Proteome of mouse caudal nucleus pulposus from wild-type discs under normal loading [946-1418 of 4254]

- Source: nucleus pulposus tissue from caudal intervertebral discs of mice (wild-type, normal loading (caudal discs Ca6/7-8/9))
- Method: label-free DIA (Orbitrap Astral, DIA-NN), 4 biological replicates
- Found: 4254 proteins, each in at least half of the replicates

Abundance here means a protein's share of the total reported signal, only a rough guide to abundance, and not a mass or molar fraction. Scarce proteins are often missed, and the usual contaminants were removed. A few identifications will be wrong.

Gnpda2: 74 ppm; Tgm2: 74 ppm; Ahsa1: 74 ppm; Tiprl: 74 ppm; Kars1: 74 ppm; Aarsd1: 74 ppm; Ncstn: 73 ppm; Nexn: 73 ppm; Maged2: 73 ppm; Sod1: 73 ppm; Adss1: 73 ppm; Septin10: 73 ppm; Ap1g1: 73 ppm; Farp1: 73 ppm.
Sec11a: 73 ppm; Rbbp4: 73 ppm; Dusp3: 72 ppm; Fat1: 72 ppm; Phykpl: 72 ppm; Rbm39: 72 ppm; Tufm: 72 ppm; Scamp1: 72 ppm; Alcam: 72 ppm; Cast: 71 ppm; Pltp: 71 ppm; Svil: 71 ppm; Flii: 71 ppm; QNG1: 71 ppm.
Pttg1ip: 70 ppm; Nmt1: 70 ppm; Myh14: 70 ppm; Hspd1: 70 ppm; Rhob: 70 ppm; Gfpt2: 70 ppm; Sccpdh: 70 ppm; Anp32a: 70 ppm; Pfn2: 70 ppm; Naxd: 70 ppm; Angptl7: 70 ppm; Timp3: 69 ppm; Nisch: 69 ppm; Ngef: 69 ppm.
Pdk3: 69 ppm; Parva: 69 ppm; Rab5b: 69 ppm; Inpp1: 69 ppm; Smc3: 69 ppm; Sec24c: 69 ppm; Psmd7: 69 ppm; Eif2s3x: 69 ppm; Afdn: 69 ppm; Scara3: 69 ppm; Clu: 68 ppm; Nagk: 68 ppm; Eif4g1: 68 ppm; Fkbp9: 68 ppm.
Cad: 68 ppm; Psme1: 68 ppm; Hspa4l: 68 ppm; Prg4: 68 ppm; Pls1: 68 ppm; Eif5b: 68 ppm; Tkfc: 68 ppm; Ppm1f: 67 ppm; Sec23ip: 67 ppm; Cdh2: 67 ppm; Atp6ap1: 67 ppm; Sae1: 67 ppm; Eftud2: 67 ppm; Trim25: 67 ppm.
Galc: 67 ppm; Ddx19a: 67 ppm; Fdps: 67 ppm; Pdxp: 67 ppm; Rcc2: 67 ppm; Rela: 67 ppm; Cryl1: 66 ppm; Fus: 66 ppm; Ddx42: 66 ppm; Septin8: 66 ppm; Snx2: 66 ppm; Arl3: 66 ppm; Erp44: 66 ppm; Fbxo7: 65 ppm.
Col10a1: 65 ppm; Rpsa: 65 ppm; Hexb: 65 ppm; Man1a1: 65 ppm; Baz2a: 65 ppm; Wif1: 65 ppm; Rap2b: 65 ppm; Slc27a1: 65 ppm; Pdgfrl: 65 ppm; Get4: 65 ppm; Ppp1r12a: 65 ppm; Tra2b: 65 ppm; Sdc4: 65 ppm; Spcs2: 65 ppm.
Arpin: 65 ppm; Clasp2: 65 ppm; Sugt1: 65 ppm; Wars1: 65 ppm; Itga1: 64 ppm; Lims2: 64 ppm; Son: 64 ppm; Galnt2: 64 ppm; Gcdh: 64 ppm; Acp2: 64 ppm; Smc1a: 64 ppm; Slc25a5: 64 ppm; Ufl1: 63 ppm; Esyt1: 63 ppm.
Ppa1: 63 ppm; Map1b: 63 ppm; Tmem106a: 63 ppm; Ergic1: 63 ppm; Tm9sf2: 63 ppm; Coasy: 63 ppm; Ola1: 63 ppm; Ranbp2: 63 ppm; Sgcb: 63 ppm; Fkbp1a: 62 ppm; Vars1: 62 ppm; Oplah: 62 ppm; Bpnt2: 62 ppm; Ampd3: 62 ppm.
Pcyox1: 62 ppm; Stt3a: 62 ppm; H1-1: 62 ppm; Xylt1: 62 ppm; S100a11: 62 ppm; Srsf5: 61 ppm; Gna11: 61 ppm; Ddt: 61 ppm; Tbc1d15: 61 ppm; Myh1: 61 ppm; Pacsin3: 61 ppm; Prdx5: 61 ppm; Aebp1: 61 ppm; Ppm1b: 61 ppm.
Slc25a24: 61 ppm; Gapvd1: 61 ppm; Loxl3: 61 ppm; Pip4k2c: 60 ppm; Nup93: 60 ppm; Araf: 60 ppm; Man2c1: 60 ppm; Cd63: 60 ppm; Sgce: 60 ppm; Ca5b: 60 ppm; Map2k6: 60 ppm; Adprh: 60 ppm; Naca: 60 ppm; Dctn5: 60 ppm.
Slc12a9: 60 ppm; Ilvbl: 59 ppm; Glmp: 59 ppm; Osbpl9: 59 ppm; Hsd17b10: 59 ppm; Csde1: 59 ppm; Acbd3: 59 ppm; Myo6: 59 ppm; Itgbl1: 59 ppm; Oxsr1: 59 ppm; Nt5e: 59 ppm; Hint1: 59 ppm; Cul3: 59 ppm; Itgav: 59 ppm.
Pkn2: 59 ppm; Aldh3a2: 59 ppm; Dek: 59 ppm; Dnajb11: 58 ppm; Spcs3: 58 ppm; Itih5: 58 ppm; Sorbs1: 58 ppm; Rbm14: 58 ppm; Ppp6c: 58 ppm; Nolc1: 58 ppm; Cpq: 58 ppm; Ap2a2: 58 ppm; Impdh1: 58 ppm; Rabl6: 58 ppm.
Rab12: 58 ppm; Dpm1: 58 ppm; Ngly1: 58 ppm; Tf: 58 ppm; Ckap5: 58 ppm; Fh: 58 ppm; Cenpv: 58 ppm; Kif21a: 58 ppm; Uqcrfs1: 57 ppm; Ssrp1: 57 ppm; Sidt2: 57 ppm; Nudc: 57 ppm; Ube2v1: 57 ppm; Hhipl1: 57 ppm.
Acot11: 57 ppm; Psip1: 57 ppm; Thrap3: 57 ppm; Gyg1: 57 ppm; Tns2: 57 ppm; Fcsk: 57 ppm; Ilf3: 57 ppm; Plcb1: 56 ppm; Yars1: 56 ppm; Adprs: 56 ppm; Hsd17b4: 56 ppm; Necap1: 56 ppm; Cs: 56 ppm; Vamp8: 56 ppm.
FAM120A: 56 ppm; Lgmn: 56 ppm; Mpi: 56 ppm; Hsd17b12: 56 ppm; Lrrc59: 56 ppm; Stt3b: 56 ppm; Xdh: 56 ppm; Pdlim5: 56 ppm; Cryab: 56 ppm; Sub1: 56 ppm; Exoc2: 56 ppm; Wipi1: 56 ppm; Hcfc1: 56 ppm; Brox: 56 ppm.
Atxn10: 55 ppm; Eno2: 55 ppm; Ankrd42: 55 ppm; Hip1r: 55 ppm; Coro7: 55 ppm; Rpl13: 55 ppm; Ptbp2: 55 ppm; Pts: 55 ppm; Surf6: 55 ppm; Stxbp6: 55 ppm; Exoc8: 55 ppm; Plcd1: 55 ppm; Srrm2: 54 ppm; Tprg1l: 54 ppm.
Stxbp3: 54 ppm; Esyt2: 54 ppm; Pkp2: 54 ppm; Tnks1bp1: 54 ppm; Smyd5: 54 ppm; Tfrc: 54 ppm; Erc1: 54 ppm; Msra: 54 ppm; H2bc21: 54 ppm, detected in 3 of 4; Ephx2: 54 ppm; Copz2: 54 ppm; Ttc38: 54 ppm; Zbtb8os: 54 ppm; Ttn: 54 ppm.
Mapk9: 53 ppm; Agfg2: 53 ppm; Hyou1: 53 ppm; Rab9a: 53 ppm; Ca9: 53 ppm; Matn3: 53 ppm; Plaa: 53 ppm; Usp39: 53 ppm; Hck: 53 ppm; Cd44: 53 ppm; Col16a1: 53 ppm; Ctbs: 53 ppm; Ap1b1: 53 ppm; Col5a1: 53 ppm.
Nsdhl: 53 ppm; Dennd10: 53 ppm; Mark1: 53 ppm; Dnm1l: 52 ppm; Matr3: 52 ppm; Nhsl2: 52 ppm; Pgrmc1: 52 ppm; Slc12a7: 52 ppm; Cmas: 52 ppm; Ctsz: 52 ppm; Prpsap2: 52 ppm; Cdh6: 52 ppm; Phf5a: 52 ppm; Nktr: 52 ppm.
Slc25a11: 52 ppm; Spg21: 52 ppm; Ca1: 52 ppm; Shmt2: 51 ppm; Add1: 51 ppm; Gnaq: 51 ppm; Ndufs3: 51 ppm; Dynll2: 51 ppm; Ptk2: 51 ppm; Hps5: 51 ppm; Srrt: 51 ppm; Cpped1: 51 ppm; Lyz2: 51 ppm; Arhgef1: 51 ppm.
Snrnp200: 51 ppm; Iars2: 51 ppm; Cbr1: 51 ppm; Ntn4: 51 ppm; Stat6: 51 ppm; Uba2: 51 ppm; Uevld: 51 ppm; Cyfip1: 51 ppm; Mogs: 50 ppm; Immt: 50 ppm; Spr: 50 ppm; Gas1: 50 ppm; Ap3m1: 50 ppm; Rabgap1l: 50 ppm.
Sumo2: 50 ppm; Dctn6: 50 ppm; Hnrnpab: 50 ppm; Cpsf6: 50 ppm; Sirt2: 50 ppm; Cox4i2: 50 ppm; Nrbp2: 50 ppm; Sik3: 50 ppm; Dnajb4: 50 ppm; Metap2: 50 ppm; Acadsb: 49 ppm; Slc25a1: 49 ppm; Acin1: 49 ppm; Dnaja2: 49 ppm.
Gmppa: 49 ppm; Neb: 49 ppm; Rbp1: 49 ppm; Arg1: 49 ppm; Txn: 49 ppm; Sntb1: 49 ppm; Prpsap1: 49 ppm; Sec13: 49 ppm; Pura: 49 ppm; Psmc3: 49 ppm; Atl2: 49 ppm; Galk2: 49 ppm; Fto: 49 ppm; Susd2: 49 ppm.
Arfgap3: 49 ppm; Ptk7: 49 ppm; Nfic: 49 ppm; Dag1: 49 ppm; Echdc1: 49 ppm; Nrbp1: 49 ppm; Csnk2a1: 48 ppm; Naxe: 48 ppm; Eea1: 48 ppm; Rpl23: 48 ppm; Uqcrc2: 48 ppm; Ntan1: 48 ppm; Hnrnpdl: 48 ppm; RtcA: 48 ppm.
Tmx3: 48 ppm; Mat2b: 48 ppm; Slc4a7: 48 ppm; Pvr: 48 ppm; Ccdc93: 48 ppm; Palm: 48 ppm; Lrrc58: 48 ppm; Eif4g2: 48 ppm; Osbpl8: 48 ppm; Lnpep: 48 ppm; Flt1: 48 ppm; Pomgnt2: 48 ppm; Ubtf: 48 ppm; Copz1: 48 ppm.
Abhd14b: 47 ppm; C1qtnf1: 47 ppm; Smarcb1: 47 ppm; Vma21: 47 ppm; Ube2z: 47 ppm; Tmem205: 47 ppm; Ldah: 47 ppm; Gnl1: 47 ppm; Rcc1: 47 ppm; Ppip5k2: 47 ppm; Acot9: 47 ppm; Gstp1: 47 ppm; Renbp: 47 ppm; Rpl13a: 47 ppm.
Pter: 47 ppm; Angptl1: 47 ppm; Fhl2: 47 ppm; Pggt1b: 46 ppm; Atp5mf: 46 ppm; Angptl2: 46 ppm; Col7a1: 46 ppm; Appl1: 46 ppm; Amdhd2: 46 ppm; Gne: 46 ppm; Rabac1: 46 ppm; Epm2aip1: 46 ppm; Actl6a: 46 ppm; Gstm2: 46 ppm.
Mpst: 46 ppm; Usp8: 46 ppm; Eif3f: 46 ppm; Lars1: 46 ppm; Etfdh: 46 ppm; Thbd: 46 ppm; Upf1: 46 ppm; Scrn3: 46 ppm; Rab11fip5: 46 ppm; Myef2: 46 ppm; Cmpk1: 46 ppm; Kank1: 46 ppm; Pitpna: 46 ppm; Ap3s1: 46 ppm.
Usp13: 45 ppm; Ptpra: 45 ppm; Pgk2: 45 ppm; Sart3: 45 ppm; Wdr11: 45 ppm; Mtmr2: 45 ppm; Samm50: 45 ppm; Pithd1: 45 ppm; Pacsin2: 45 ppm; Api5: 45 ppm; Mrgprf: 45 ppm; Lss: 45 ppm; Kdsr: 45 ppm; Trappc3: 45 ppm.
Sucla2: 45 ppm; Fndc1: 45 ppm; Anks1a: 45 ppm; Capns1: 44 ppm; Cd55: 44 ppm; Rab33b: 44 ppm; Ppp5c: 44 ppm; Acat1: 44 ppm; Peg3: 44 ppm; Tubg1: 44 ppm; Nek7: 44 ppm; Pmm2: 44 ppm; Mtarc2: 44 ppm; Rdx: 44 ppm.
Naa15: 44 ppm; Aifm1: 44 ppm; Pofut2: 44 ppm; Gorasp2: 44 ppm; Myoc: 44 ppm; Vps36: 44 ppm; Mta2: 44 ppm; Mtch2: 44 ppm; Fntb: 43 ppm; Tmx1: 43 ppm; Hexa: 43 ppm; Larp7: 43 ppm; Armc2: 43 ppm, detected in 3 of 4; Myo1e: 43 ppm.
Ppp2r5b: 43 ppm; Nckap1: 43 ppm; Rab27b: 43 ppm; Casp6: 43 ppm; Rps9: 43 ppm; Asah1: 43 ppm; Chd4: 43 ppm; Snx5: 43 ppm; Nudcd1: 43 ppm; Col24a1: 43 ppm; Acp1: 43 ppm; Ykt6: 43 ppm; Trim47: 43 ppm; Surf4: 43 ppm.
Msrb3: 43 ppm; Snx27: 43 ppm; Lnpk: 43 ppm; Pik3r1: 43 ppm; Rusf1: 42 ppm, detected in 3 of 4; Thbs3: 42 ppm; Eif3k: 42 ppm; Mast4: 42 ppm; Tpr: 42 ppm; Bzw2: 42 ppm; Ogn: 42 ppm.